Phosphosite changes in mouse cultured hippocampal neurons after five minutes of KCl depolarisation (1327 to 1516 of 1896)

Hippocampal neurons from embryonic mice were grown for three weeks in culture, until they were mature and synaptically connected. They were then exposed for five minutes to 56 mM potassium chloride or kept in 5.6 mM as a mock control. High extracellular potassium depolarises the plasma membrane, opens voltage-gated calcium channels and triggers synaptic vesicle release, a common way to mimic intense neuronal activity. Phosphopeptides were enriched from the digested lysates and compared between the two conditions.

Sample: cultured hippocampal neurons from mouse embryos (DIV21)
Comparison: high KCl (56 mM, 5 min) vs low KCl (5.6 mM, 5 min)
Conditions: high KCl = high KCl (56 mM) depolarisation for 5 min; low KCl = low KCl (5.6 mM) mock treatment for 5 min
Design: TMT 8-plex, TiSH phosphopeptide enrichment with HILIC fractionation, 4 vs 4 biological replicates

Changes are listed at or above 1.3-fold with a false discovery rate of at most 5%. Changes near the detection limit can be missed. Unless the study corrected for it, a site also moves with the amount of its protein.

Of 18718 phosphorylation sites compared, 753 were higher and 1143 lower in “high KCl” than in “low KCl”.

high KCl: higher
Protein PRRC2B (Prrc2b S817) [Q7TPM1]: 1.4×; Leucine-rich repeat flightless-interacting protein 2 (Lrrfip2 S18) [Q91WK0]: 1.4×; Beta-adducin (Add2 S598) [Q9QYB8]: 1.4×; Caskin-1 (Caskin1 S1401) [Q6P9K8]: 1.4×; Target of Myb protein 1 (Tom1 S176) [O88746]: 1.4×; Microtubule-associated protein 2 (Map2 S603) [P20357]: 1.4×; Intersectin-1 (Itsn1 S324) [Q9Z0R4]: 1.4×; Bcl-2-associated transcription factor 1 (Bclaf1 S688) [Q8K019]: 1.4×; DCC-interacting protein 13-alpha (Appl1 S691) [Q8K3H0]: 1.4×; RNA-binding protein 26 (Rbm26 S523) [Q6NZN0]: 1.4×; Protein piccolo (Pclo S3936) [Q9QYX7]: 1.4×; Arf-GAP with GTPase, ANK repeat and PH domain-containing protein 2 (Agap2 S1172) [Q3UHD9]: 1.4×; DmX-like protein 2 (Dmxl2 T460) [Q8BPN8]: 1.4×; WD repeat-containing protein 44 (Wdr44 S264) [Q6NVE8]: 1.4×; Fibronectin type-III domain-containing protein 3A (Fndc3a S202) [Q8BX90]: 1.4×; Microtubule-associated protein 1A (Map1a S890) [Q9QYR6]: 1.4×; Ankyrin-2 (Ank2 S3230) [Q8C8R3]: 1.4×; Mitogen-activated protein kinase 1 (Mapk1 Y185) [P63085]: 1.4×; Protein phosphatase methylesterase 1 (Ppme1 S15) [Q8BVQ5]: 1.4×; Protein FAM193A (Fam193a S1172) [Q8CGI1]: 1.4×; Biorientation of chromosomes in cell division protein 1-like 1 (Bod1l S2689) [E9Q6J5]: 1.4×; BTB/POZ domain-containing protein KCTD12 (Kctd12 S202) [Q6WVG3]: 1.4×; Microtubule-associated protein 2 (Map2 T1609) [P20357]: 1.4×; Armadillo repeat-containing X-linked protein 2 (Armcx2 S46) [Q6A058]: 1.4×; Dyslexia-associated protein KIAA0319-like protein (Kiaa0319l S977) [Q8K135]: 1.4×; Junctophilin-1 (Jph1 S480) [Q9ET80]: 1.4×; Proliferation-associated protein 2G4 (Pa2g4 S383) [P50580]: 1.4×; Disks large homolog 4 (Dlg4 S415) [Q62108]: 1.4×; YTH domain-containing family protein 1 (Ythdf1 S361) [P59326]: 1.4×.
Protein Hook homolog 1 (Hook1 S235) [Q8BIL5]: 1.4×; Microtubule-associated protein 2 (Map2 S520) [P20357]: 1.4×; UBX domain-containing protein 7 (Ubxn7 S258) [Q6P5G6]: 1.4×; Myelin basic protein (Mbp S43) [P04370]: 1.4×; Protein capicua homolog (Cic S553) [Q924A2]: 1.4×; E3 ubiquitin-protein ligase HUWE1 (Huwe1 S1694) [Q7TMY8]: 1.4×; GDNF-inducible zinc finger protein 1 (Gzf1 S250) [Q4VBD9]: 1.4×; FHF complex subunit HOOK interacting protein 2A (Fhip2a S190) [Q8CDM8]: 1.4×; Potassium/sodium hyperpolarization-activated cyclic nucleotide-gated channel 3 (Hcn3 S551) [O88705]: 1.4×; mRNA cap guanine-N7 methyltransferase (Rnmt S100) [Q9D0L8]: 1.4×; PEST proteolytic signal-containing nuclear protein (Pcnp S147) [Q6P8I4]: 1.4×; Muscarinic acetylcholine receptor M4 (Chrm4 S252) [P32211]: 1.4×; UPF0687 protein C20orf27 homolog (1700037H04Rik S26) [H7BXB9]: 1.4×; Trafficking protein particle complex subunit 12 (Trappc12 S326) [Q8K2L8]: 1.4×; Centrosomal protein of 170 kDa (Cep170 S212) [Q6A065]: 1.4×; Tumor necrosis factor receptor superfamily member 21 (Tnfrsf21 S541) [Q9EPU5]: 1.4×; Apoptotic chromatin condensation inducer in the nucleus (Acin1 T991) [Q9JIX8]: 1.4×; Synapsin-2 (Syn2 S10) [Q64332]: 1.4×; Catenin delta-2 (Ctnnd2 S282) [O35927]: 1.4×; Oxysterol-binding protein-related protein 8 (Osbpl8 S328) [B9EJ86]: 1.4×; Paralemmin-1 (Palm S152) [Q9Z0P4]: 1.4×; Small G protein signaling modulator 1 (Sgsm1 S755) [Q8BPQ7]: 1.4×; CTP synthase 1 (Ctps1 S575) [P70698]: 1.4×; Peptidylprolyl isomerase domain and WD repeat-containing protein 1 (Ppwd1 S39) [Q8CEC6]: 1.4×; Cysteine-rich protein 2 (Crip2 S115) [Q9DCT8]: 1.4×; Kinesin-like protein KIF1B (Kif1b S1645) [Q60575]: 1.4×; Tumor protein p63-regulated gene 1-like protein (Tprgl T13) [B1AX95]: 1.4×; E3 ubiquitin-protein ligase HECW2 (Hecw2 S600) [Q6I6G8]: 1.4×; Arf-GAP with coiled-coil, ANK repeat and PH domain-containing protein 2 (Acap2 T244) [Q6ZQK5]: 1.4×.
Inositol hexakisphosphate kinase 1 (Ip6k1 S139) [Q6PD10]: 1.4×; T-lymphoma invasion and metastasis-inducing protein 1 (Tiam1 S726) [Q60610]: 1.4×; Trafficking protein particle complex 8 (Trappc8 S259) [A0A286YCX6]: 1.4×; Protein phosphatase Slingshot homolog 1 (Ssh1 S585) [Q76I79]: 1.4×; Serine/threonine-protein phosphatase 4 regulatory subunit 1 (Ppp4r1 S539) [Q8K2V1]: 1.4×; ATP-dependent RNA helicase DHX30 (Dhx30 T253) [Q99PU8]: 1.4×; Cytoplasmic dynein 2 intermediate chain 2 (Dync2i2 S15) [Q5U4F6]: 1.4×; Caskin-1 (Caskin1 S1402) [Q6P9K8]: 1.4×; Neuron navigator 1 (Nav1 S952) [Q8CH77]: 1.4×; Serine/arginine repetitive matrix protein 1 (Srrm1 S476) [Q52KI8]: 1.4×; Cytoplasmic dynein 1 intermediate chain 1 (Dync1i1 S94) [O88485]: 1.4×; Wolframin (Wfs1 S32) [P56695]: 1.4×; Structural maintenance of chromosomes protein 5 (Smc5 S25) [Q8CG46]: 1.4×; Disks large-associated protein 3 (Dlgap3 S712) [Q6PFD5]: 1.4×; E3 ubiquitin-protein ligase MGRN1 (Mgrn1 S437) [Q9D074]: 1.4×; Triacylglycerol hydrolase DDHD2 (Ddhd2 T603) [Q80Y98]: 1.4×; SLIT-ROBO Rho GTPase-activating protein 3 (Srgap3 S820) [Q812A2]: 1.3×; Oxysterol-binding protein (Osbpl11 S182) [Q8CI95]: 1.3×; Serine/threonine-protein phosphatase 2B catalytic subunit gamma isoform (Ppp3cc S462) [P48455]: 1.3×; Vacuolar protein sorting 13D (Vps13d S2455) [B1ART2]: 1.3×; Msx2-interacting protein (Spen S1267) [Q62504]: 1.3×; Protein CDV3 (Cdv3 S90) [Q4VAA2]: 1.3×; Neurobeachin (Nbea T1254) [Q9EPN1]: 1.3×; La ribonucleoprotein 1B (Larp1b S42) [Q3TQS1]: 1.3×; Ataxin-2 (Atxn2 S731) [O70305]: 1.3×; Synaptic vesicle glycoprotein 2A (Sv2a S45) [Q9JIS5]: 1.3×; Terminal uridylyltransferase 4 (Tut4 T118) [B2RX14]: 1.3×; Nischarin (Nisch S548) [Q80TM9]: 1.3×; Serine/threonine-protein kinase BRSK1 (Brsk1 T534) [Q5RJI5]: 1.3×.
Serine/threonine-protein kinase WNK2 (Wnk2 S1770) [Q3UH66]: 1.3×; MAP kinase-activating death domain protein (Madd S812) [Q80U28]: 1.3×; Hyccin 2 (Hycc2 S430) [Q8C729]: 1.3×.

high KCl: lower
Pleckstrin homology domain containing, family A member 5 (Plekha5 S1103) [E9Q6H8]: 1.7×; CRK SH3-binding GNRP (Rapgef1 S273) [A1L338]: 1.7×; Chondroitin sulfate proteoglycan 5 (Cspg5 S543) [Q71M36]: 1.7×; NMDA receptor synaptonuclear signaling and neuronal migration factor (Nsmf S292) [Q99NF2]: 1.7×; Calmodulin-regulated spectrin-associated protein 2 (Camsap2 S784) [Q8C1B1]: 1.7×; Intersectin-1 (Itsn1 S897) [Q9Z0R4]: 1.7×; RELT-like protein 2 (Rell2 S272) [Q8BRJ3]: 1.7×; E3 ubiquitin-protein ligase RNF123 (Rnf123 S675) [Q5XPI3]: 1.7×; E3 ubiquitin-protein ligase HECTD1 (Hectd1 S1576) [Q69ZR2]: 1.7×; Disks large-associated protein 2 (Dlgap2 S667) [Q8BJ42]: 1.7×.
Ras/Rap GTPase-activating protein SynGAP (Syngap1 S1118) [F6SEU4]: 1.7×; Voltage-dependent R-type calcium channel subunit alpha-1E (Cacna1e T2089) [Q61290]: 1.7×; Rho family-interacting cell polarization regulator 1 (Ripor1 S167) [Q68FE6]: 1.7×; Kinesin-like protein (Kifc2 S643) [O08672]: 1.7×; Dynamin-1 (Dnm1 S795) [P39053]: 1.7×; Myc box-dependent-interacting protein 1 (Bin1 S324) [O08539]: 1.7×; Transmembrane and coiled-coil domains protein 1 (Tmcc1 S134) [Q69ZZ6]: 1.7×; RING finger protein 112 (Rnf112 S395) [Q96DY5]: 1.7×; Growth arrest-specific protein 7 (Gas7 S108) [Q60780]: 1.7×; Microtubule-associated serine/threonine-protein kinase 3 (Mast3 S732) [Q3U214]: 1.7×.
SLIT-ROBO Rho GTPase-activating protein 3 (Srgap3 S895) [Q812A2]: 1.7×; Leucine-rich repeat-containing protein 16C (Rltpr S1357) [S0DHL8]: 1.7×; A-kinase anchor protein 5 (Akap5 T220) [D3YVF0]: 1.7×; Rho GTPase-activating protein 33 (Arhgap33 S561) [Q80YF9]: 1.7×; Membrane-associated phosphatidylinositol transfer protein 2 (Pitpnm2 S630) [Q6ZPQ6]: 1.7×; cAMP-specific 3',5'-cyclic phosphodiesterase 4D (Pde4b S197) [E9PVU7]: 1.7×; Serine/threonine-protein kinase DCLK2 (Dclk2 S361) [Q6PGN3]: 1.7×; Leucine zipper putative tumor suppressor 2 (Lzts2 T382) [Q91YU6]: 1.7×; Palmitoyltransferase ZDHHC5 (Zdhhc5 S458) [Q8VDZ4]: 1.7×; Reticulon-4 (Rtn4 T529) [Q99P72]: 1.7×.
SH3-containing GRB2-like protein 3-interacting protein 1 (Sgip1 T135) [Q8VD37]: 1.7×; Serine/threonine-protein kinase WNK2 (Wnk2 S1763) [Q3UH66]: 1.7×; A-kinase anchor protein 5 (Akap5 S246) [D3YVF0]: 1.6×; Protein PRRC2A (Prrc2a S1002) [Q7TSC1]: 1.6×; Protein scribble homolog (Scrib S1389) [Q80U72]: 1.6×; Cyclin-dependent kinase-like 5 (Cdkl5 S726) [Q3UTQ8]: 1.6×; Band 4.1-like protein 3 (Epb41l3 S470) [Q9WV92]: 1.6×; PH and SEC7 domain-containing protein 1 (Psd T68) [Q5DTT2]: 1.6×; Microtubule-associated protein 1A (Map1a T1928) [Q9QYR6]: 1.6×; Serine/threonine-protein kinase BRSK2 (Brsk2 S691) [Q69Z98]: 1.6×.
Calmodulin-regulated spectrin-associated protein 3 (Camsap3 S754) [Q80VC9]: 1.6×; RIKEN cDNA D430041D05 gene (D430041D05Rik S726) [F6ZGR6]: 1.6×; Ral GTPase-activating protein subunit alpha-1 (Ralgapa1 T735) [Q6GYP7]: 1.6×; Synapsin-1 (Syn1 S62) [O88935]: 1.6×; Protein piccolo (Pclo T2277) [Q9QYX7]: 1.6×; Epsin-1 (Epn1 S419) [Q80VP1]: 1.6×; SH3 and multiple ankyrin repeat domains protein 1 (Shank1 S1536) [D3YZU1]: 1.6×; Tuberin (Tsc2 S1455) [Q61037]: 1.6×; Protein ELFN1 (Elfn1 S773) [Q8C8T7]: 1.6×; Membrane-associated phosphatidylinositol transfer protein 1 (Pitpnm1 S621) [O35954]: 1.6×.
Synapsin-1 (Syn1 S427) [O88935]: 1.6×; Protein piccolo (Pclo S1829) [Q9QYX7]: 1.6×; Signal-induced proliferation-associated 1-like protein 3 (Sipa1l3 S1358) [G3X9J0]: 1.6×; Apical junction component 1 homolog (Ajm1 S448) [A2AJA9]: 1.6×; 5-hydroxytryptamine receptor 2A (Htr2a S298) [P35363]: 1.6×; Palmitoyltransferase ZDHHC8 (Zdhhc8 S679) [Q5Y5T5]: 1.6×; Apoptosis-stimulating of p53 protein 1 (Ppp1r13b S564) [Q62415]: 1.6×; Microtubule-associated protein 2 (Map2 S1787) [P20357]: 1.6×; Serine/threonine-protein kinase 38-like (Stk38l T450) [Q7TSE6]: 1.6×; Protein shisa-6 homolog (Shisa6 T452) [Q3UH99]: 1.6×.
Sorbin and SH3 domain-containing protein 2 (Sorbs2 S474) [Q3UTJ2]: 1.6×; Protein shisa-6 homolog (Shisa6 T288) [Q3UH99]: 1.6×; Adhesion G protein-coupled receptor B1 (Adgrb1 S1467) [Q3UHD1]: 1.6×; EF-hand domain-containing protein D2 (Efhd2 S74) [Q9D8Y0]: 1.6×; Sodium-dependent neutral amino acid transporter SLC6A17 (Slc6a17 S721 and/or T722) [Q8BJI1]: 1.6×; PDZ domain-containing protein 2 (Pdzd2 S2508) [E9Q1M1]: 1.6×; G protein-regulated inducer of neurite outgrowth 1 (Gprin1 T652) [Q3UNH4]: 1.6×; Beta-adrenergic receptor kinase 1 (Adrbk1 S628) [Q7TS64]: 1.6×; Protein shisa-7 (Shisa7 S250) [Q8C3Q5]: 1.6×; Lipid phosphate phosphatase-related protein type 2 (Lppr2 S339) [A0A087WQF0]: 1.6×.
Adenylate cyclase type 9 (Adcy9 S1273) [P51830]: 1.6×; Arf-GAP with GTPase, ANK repeat and PH domain-containing protein 1 (Agap1 T836) [Q8BXK8]: 1.6×; Protein-methionine sulfoxide oxidase MICAL3 (Mical3 S1179) [Q8CJ19]: 1.6×; La-related protein 6 (Larp6 S56) [Q8BN59]: 1.6×; Tyrosine-protein kinase ABL1 (Abl1 S878) [P00520]: 1.6×; Nck-associated protein 5-like (Nckap5l S494) [Q6GQX2]: 1.6×; Cytoplasmic polyadenylation element-binding protein 4 (Cpeb4 S97) [Q7TN98]: 1.6×; Ras-specific guanine nucleotide-releasing factor RalGPS1 (Ralgps1 S292) [A2AR50]: 1.6×; Ras-specific guanine nucleotide-releasing factor RalGPS1 (Ralgps1 S291) [A2AR50]: 1.6×; Microtubule-associated protein 4 (Map4 T776) [P27546]: 1.6×.
Ankyrin-repeat and fibronectin type III domain containing 1 (Ankfn1 S230) [A0A571BF63]: 1.6×; Trafficking protein particle complex subunit 12 (Trappc12 S314) [Q8K2L8]: 1.6×; Protein phosphatase 1 regulatory subunit 29 (Elfn2 S622) [Q68FM6]: 1.6×; Microtubule-associated serine/threonine-protein kinase 1 (Mast1 S1260) [Q9R1L5]: 1.6×; E3 ubiquitin-protein ligase Praja-1 (Pja1 S32) [O55176]: 1.6×; Dedicator of cytokinesis protein 9 (Dock9 T1220) [Q8BIK4]: 1.6×; Hyccin 2 (Hycc2 S508) [Q8C729]: 1.6×; Microtubule-associated protein 1B (Map1b S2205) [P14873]: 1.6×; ADP-ribosylation factor GTPase-activating protein 1 (Arfgap1 T292) [Q9EPJ9]: 1.6×; Intersectin-1 (Itsn1 S895) [Q9Z0R4]: 1.6×.
Synapse differentiation-inducing gene protein 1 (Syndig1 S137) [A2ANU3]: 1.6×; Protein FAM163B (Fam163b S128) [Q8BUM6]: 1.6×; Synapsin-1 (Syn1 S682) [O88935]: 1.6×; Anion exchange protein 3 (Slc4a3 S207) [P16283]: 1.6×; Auxilin (Dnajc6 S739) [Q80TZ3]: 1.6×; Cyclin-dependent kinase-like 5 (Cdkl5 S641) [Q3UTQ8]: 1.6×; STE20/SPS1-related proline-alanine-rich protein kinase (Stk39 S382) [Q9Z1W9]: 1.6×; Leucine-rich repeat-containing protein 16C (Rltpr S1343) [S0DHL8]: 1.6×; Heat shock 70 kDa protein 12A (Hspa12a S24) [Q8K0U4]: 1.6×; Protein bassoon (Bsn T1404) [O88737]: 1.6×.